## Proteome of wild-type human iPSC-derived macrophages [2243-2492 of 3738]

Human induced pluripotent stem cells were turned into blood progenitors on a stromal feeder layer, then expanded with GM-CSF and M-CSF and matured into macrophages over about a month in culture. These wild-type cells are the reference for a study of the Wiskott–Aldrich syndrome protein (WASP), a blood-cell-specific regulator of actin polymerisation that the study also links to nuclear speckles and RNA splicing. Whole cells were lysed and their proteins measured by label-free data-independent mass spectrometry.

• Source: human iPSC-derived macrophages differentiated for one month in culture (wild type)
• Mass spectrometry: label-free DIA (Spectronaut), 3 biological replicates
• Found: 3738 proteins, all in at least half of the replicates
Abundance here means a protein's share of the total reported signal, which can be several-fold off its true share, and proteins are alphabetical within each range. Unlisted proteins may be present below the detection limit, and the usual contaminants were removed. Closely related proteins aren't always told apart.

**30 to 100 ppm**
Gene name	Protein name
ABCB10	ATP-binding cassette sub-family B member 10, mitochondrial
ABCD3	ATP-binding cassette sub-family D member 3
ACOT8	Acyl-coenzyme A thioesterase 8
ACTR10	Actin-related protein 10
ADAM9	Disintegrin and metalloproteinase domain-containing protein 9
ADAR	Double-stranded RNA-specific adenosine deaminase
AFDN	Afadin
AGAP3	Arf-GAP with GTPase, ANK repeat and PH domain-containing protein 3
AGFG1	Arf-GAP domain and FG repeat-containing protein 1
AIF1	Allograft inflammatory factor 1
AIP	AH receptor-interacting protein
AK4	Adenylate kinase 4, mitochondrial
ALG1	Chitobiosyldiphosphodolichol beta-mannosyltransferase
APOBEC3C	DNA dC->dU-editing enzyme APOBEC-3C
ARFGAP1	ADP-ribosylation factor GTPase-activating protein 1
ARFGAP2	ADP-ribosylation factor GTPase-activating protein 2
ARHGAP9	Rho GTPase-activating protein 9
ARIH1	E3 ubiquitin-protein ligase ARIH1
ARL2	ADP-ribosylation factor-like protein 2
ARMC1	Armadillo repeat-containing protein 1
ARPC1A	Actin-related protein 2/3 complex subunit 1A
ARPIN	Arpin
ATG5	Autophagy protein 5
ATG9A	Autophagy-related protein 9A
AUP1	Lipid droplet-regulating VLDL assembly factor AUP1
B3GAT3	Galactosylgalactosylxylosylprotein 3-beta-glucuronosyltransferase 3
BAG3	BAG family molecular chaperone regulator 3
BCKDHB	2-oxoisovalerate dehydrogenase subunit beta, mitochondrial
BDH2	Dehydrogenase/reductase SDR family member 6
BTK	Tyrosine-protein kinase BTK
C8orf82	UPF0598 protein C8orf82
CAMK2B	Calcium/calmodulin-dependent protein kinase type II subunit beta
CAMK2D	Calcium/calmodulin-dependent protein kinase type II subunit delta
CAPRIN1	Caprin-1
CBLB	E3 ubiquitin-protein ligase CBL-B
CBX1	Chromobox protein homolog 1
CBX3	Chromobox protein homolog 3
CC2D1B	Coiled-coil and C2 domain-containing protein 1B
CCAR1	Cell division cycle and apoptosis regulator protein 1
CD82	CD82 antigen
CD99	CD99 antigen
CHCHD4	Mitochondrial intermembrane space import and assembly protein 40
CHCHD7	Coiled-coil-helix-coiled-coil-helix domain-containing protein 7
CLPB	Mitochondrial disaggregase
COPS5	COP9 signalosome complex subunit 5
COX17	Cytochrome c oxidase copper chaperone
CPSF6	Cleavage and polyadenylation specificity factor subunit 6
CRAT	Carnitine O-acetyltransferase
CRELD1	Protein disulfide isomerase CRELD1
CSNK2A2	Casein kinase II subunit alpha'
CTNND1	Catenin delta-1
CTPS2	CTP synthase 2
CUL4B	Cullin-4B
DAGLB	Diacylglycerol lipase-beta
DBT	Lipoamide acyltransferase component of branched-chain alpha-keto acid dehydrogenase complex, mitochondrial
DCK	Deoxycytidine kinase
DGKZ	Diacylglycerol kinase zeta
DGLUCY	D-glutamate cyclase, mitochondrial
DMXL2	DmX-like protein 2
DNAJA1	DnaJ homolog subfamily A member 1
DNAJC10	DnaJ homolog subfamily C member 10
DOCK7	Dedicator of cytokinesis protein 7
DOK2	Docking protein 2
DRG2	Developmentally-regulated GTP-binding protein 2
DTX3L	E3 ubiquitin-protein ligase DTX3L
DUT	Deoxyuridine 5'-triphosphate nucleotidohydrolase, mitochondrial
ECPAS	Proteasome adapter and scaffold protein ECM29
EFL1	Elongation factor-like GTPase 1
EIF2A	Eukaryotic translation initiation factor 2A
EIF2AK2	Interferon-induced, double-stranded RNA-activated protein kinase
EIF4A2	Eukaryotic initiation factor 4A-II
ELAC2	Zinc phosphodiesterase ELAC protein 2
EMC3	ER membrane protein complex subunit 3
EPS15L1	Epidermal growth factor receptor substrate 15-like 1
ERLIN1	Erlin-1
EXOC2	Exocyst complex component 2
EXOC3	Exocyst complex component 3
EXOC7	Exocyst complex component 7
FAM136A	Protein FAM136A
FAM3C	Protein FAM3C
FAM98A	Protein FAM98A
FARSA	Phenylalanine--tRNA ligase alpha subunit
FCGR2A	Low affinity immunoglobulin gamma Fc region receptor II-a
FYB1	FYN-binding protein 1
GADD45GIP1	Large ribosomal subunit protein mL64
GAPVD1	GTPase-activating protein and VPS9 domain-containing protein 1
GBF1	Golgi-specific brefeldin A-resistance guanine nucleotide exchange factor 1
GET4	Golgi to ER traffic protein 4 homolog
GMIP	GEM-interacting protein
GRIPAP1	GRIP1-associated protein 1
GUK1	Guanylate kinase
H1-10	Histone H1.10
HDGFL2	Hepatoma-derived growth factor-related protein 2
HECTD1	E3 ubiquitin-protein ligase HECTD1
HMGN2	Non-histone chromosomal protein HMG-17
HMOX2	Heme oxygenase 2
HSDL1	Inactive hydroxysteroid dehydrogenase-like protein 1
IFT27	Intraflagellar transport protein 27 homolog
IKBIP	Inhibitor of nuclear factor kappa-B kinase-interacting protein
IL1RN	Interleukin-1 receptor antagonist protein
ITGAL	Integrin alpha-L
LARP1	La-related protein 1
LARS2	Leucine--tRNA ligase, mitochondrial
LEMD2	LEM domain-containing protein 2
LRRC40	Leucine-rich repeat-containing protein 40
LRRC57	Leucine-rich repeat-containing protein 57
LRSAM1	E3 ubiquitin-protein ligase LRSAM1
LSS	Lanosterol synthase
MAGED2	Melanoma-associated antigen D2
MAIP1	m-AAA protease-interacting protein 1, mitochondrial
MAP3K3	Mitogen-activated protein kinase kinase kinase 3
MAP7D1	MAP7 domain-containing protein 1
MARCKS	Myristoylated alanine-rich C-kinase substrate
MCFD2	Multiple coagulation factor deficiency protein 2
MIX23	Protein MIX23
MLYCD	Malonyl-CoA decarboxylase, mitochondrial
MMAA	Methylmalonic aciduria type A protein, mitochondrial
MRPL22	Large ribosomal subunit protein uL22m
MRPL46	Large ribosomal subunit protein mL46
MRPL50	Large ribosomal subunit protein mL50
MRPS15	Small ribosomal subunit protein uS15m
MRPS17	Small ribosomal subunit protein uS17m
MRPS21	Small ribosomal subunit protein bS21m
MRPS24	Small ribosomal subunit protein uS3m
MRPS5	Small ribosomal subunit protein uS5m
MRRF	Ribosome-recycling factor, mitochondrial
MTMR14	Phosphatidylinositol-3,5-bisphosphate 3-phosphatase MTMR14
MYD88	Myeloid differentiation primary response protein MyD88
MYG1	MYG1 exonuclease
MYO5A	Unconventional myosin-Va
NAA10	N-alpha-acetyltransferase 10
NAE1	NEDD8-activating enzyme E1 regulatory subunit
NAMPT	Nicotinamide phosphoribosyltransferase
NBEAL2	Neurobeachin-like protein 2
NDRG1	Protein NDRG1
NDUFAF4	NADH dehydrogenase [ubiquinone] 1 alpha subcomplex assembly factor 4
NDUFB7	NADH dehydrogenase [ubiquinone] 1 beta subcomplex subunit 7
NEK7	Serine/threonine-protein kinase Nek7
NEMF	Ribosome quality control complex subunit NEMF
NEU1	Sialidase-1
NIF3L1	NIF3-like protein 1
NIT2	Omega-amidase NIT2
NMI	N-myc-interactor
NOP2	28S rRNA (cytosine(4447)-C(5))-methyltransferase
NRP1	Neuropilin-1
NSUN2	RNA cytosine C(5)-methyltransferase NSUN2
NUP62	Nuclear pore glycoprotein p62
OGFR	Opioid growth factor receptor
PALLD	Palladin
PARP4	Protein mono-ADP-ribosyltransferase PARP4
PARVB	Beta-parvin
PCYOX1L	Prenylcysteine oxidase 1-like
PDIA5	Protein disulfide-isomerase A5
PFKFB2	6-phosphofructo-2-kinase/fructose-2,6-bisphosphatase 2
PGGT1B	Geranylgeranyl transferase type-1 subunit beta
PGM3	Phosphoacetylglucosamine mutase
PHF5A	PHD finger-like domain-containing protein 5A
PIP5K1C	Phosphatidylinositol 4-phosphate 5-kinase type-1 gamma
PPIH	Peptidyl-prolyl cis-trans isomerase H
PPM1B	Protein phosphatase 1B
PPP1R2	Protein phosphatase inhibitor 2
PPP2R5C	Serine/threonine-protein phosphatase 2A 56 kDa regulatory subunit gamma isoform
PPP2R5D	Serine/threonine-protein phosphatase 2A 56 kDa regulatory subunit delta isoform
PRKAB1	5'-AMP-activated protein kinase subunit beta-1
PRKCB	Protein kinase C beta type
PRMT5	Protein arginine N-methyltransferase 5
PRPSAP1	Phosphoribosyl pyrophosphate synthase-associated protein 1
PRPSAP2	Phosphoribosyl pyrophosphate synthase-associated protein 2
PSMF1	Proteasome inhibitor PI31 subunit
PTCD3	Small ribosomal subunit protein mS39
PTER	N-acetyltaurine hydrolase
PTK2B	Protein-tyrosine kinase 2-beta
PTPN2	Tyrosine-protein phosphatase non-receptor type 2
PUF60	Poly(U)-binding-splicing factor PUF60
PUS1	Pseudouridylate synthase 1 homolog
PXN	Paxillin
RAB3GAP1	Rab3 GTPase-activating protein catalytic subunit
RBBP9	Serine hydrolase RBBP9
RBM47	RNA-binding protein 47
RBM8A	RNA-binding protein 8A
RCC1	Regulator of chromosome condensation
RCN1	Reticulocalbin-1
RDH14	Retinol dehydrogenase 14
RHOT2	Mitochondrial Rho GTPase 2
RMND1	Required for meiotic nuclear division protein 1 homolog
RNPS1	RNA-binding protein with serine-rich domain 1
RPRD1B	Regulation of nuclear pre-mRNA domain-containing protein 1B
RTN1	Reticulon-1
S100A8	Protein S100-A8
S100A9	Protein S100-A9
SCYL1	N-terminal kinase-like protein
SEC24A	Protein transport protein Sec24A
SELENOF	Selenoprotein F
SELENOO	Protein adenylyltransferase SelO, mitochondrial
SEPHS1	Selenide, water dikinase 1
SEPHS2	Selenide, water dikinase 2
SEPTIN10	Septin-10
SERPINB9	Serpin B9
SETD3	Actin-histidine N-methyltransferase
SF1	Splicing factor 1
SF3A1	Splicing factor 3A subunit 1
SH3PXD2B	SH3 and PX domain-containing protein 2B
SLC1A5	Neutral amino acid transporter B(0)
SNX30	Sorting nexin-30
SPART	Spartin
SPTLC1	Serine palmitoyltransferase 1
SRP14	Signal recognition particle 14 kDa protein
SRP54	Signal recognition particle subunit SRP54
SSRP1	FACT complex subunit SSRP1
STAT5A	Signal transducer and activator of transcription 5A
STK11IP	Serine/threonine-protein kinase 11-interacting protein
STUB1	E3 ubiquitin-protein ligase CHIP
STX11	Syntaxin-11
STX18	Syntaxin-18
STX6	Syntaxin-6
TACC1	Transforming acidic coiled-coil-containing protein 1
TARS2	Threonine--tRNA ligase, mitochondrial
TBC1D13	TBC1 domain family member 13
TBC1D5	TBC1 domain family member 5
TBRG4	FAST kinase domain-containing protein 4
TGOLN2	Trans-Golgi network integral membrane protein 2
TIMM21	Mitochondrial import inner membrane translocase subunit Tim21
TIMMDC1	Complex I assembly factor TIMMDC1, mitochondrial
TM9SF1	Transmembrane 9 superfamily member 1
TMEM165	Putative divalent cation/proton antiporter TMEM165
TMEM214	Transmembrane protein 214
TNFAIP8L2	Tumor necrosis factor alpha-induced protein 8-like protein 2
TPR	Nucleoprotein TPR
TPRKB	EKC/KEOPS complex subunit TPRKB
TRAPPC1	Trafficking protein particle complex subunit 1
TRAPPC2L	Trafficking protein particle complex subunit 2-like protein
TRIOBP	TRIO and F-actin-binding protein
TRNT1	CCA tRNA nucleotidyltransferase 1, mitochondrial
TUBB4A	Tubulin beta-4A chain
UBASH3B	Ubiquitin-associated and SH3 domain-containing protein B
UBXN6	UBX domain-containing protein 6
UMPS	Uridine 5'-monophosphate synthase
UQCC2	Ubiquinol-cytochrome c reductase complex assembly factor 2
UTRN	Utrophin
VMA22	Vacuolar ATPase assembly protein VMA22
VPS26B	Vacuolar protein sorting-associated protein 26B
VPS28	Vacuolar protein sorting-associated protein 28 homolog
VPS36	Vacuolar protein-sorting-associated protein 36
VPS39	Vam6/Vps39-like protein
WDR11	WD repeat-containing protein 11
WDR44	WD repeat-containing protein 44
WIPI1	WD repeat domain phosphoinositide-interacting protein 1
XPO7	Exportin-7
YIF1A	Protein YIF1A
ZFPL1	Zinc finger protein-like 1